Drosophila melanogaster Dmel\CG8562 (FI02848p)

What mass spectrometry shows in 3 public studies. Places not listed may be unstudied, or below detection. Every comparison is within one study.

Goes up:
whole third instar Drosophila melanogaster larvae | heterozygous dilp1 mutation vs mtDNA mutator alone | 1.8-fold (n=4)
Drosophila melanogaster prepupae | Lsp2 knockdown vs control | 3.2-fold (n=6)

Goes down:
dissected guts of adult male Drosophila melanogaster | P. entomophila infection (6 h) vs uninfected | 4-fold (n=5)
dissected guts of adult female Drosophila melanogaster | P. entomophila infection (16 h) vs uninfected | 21-fold (n=5)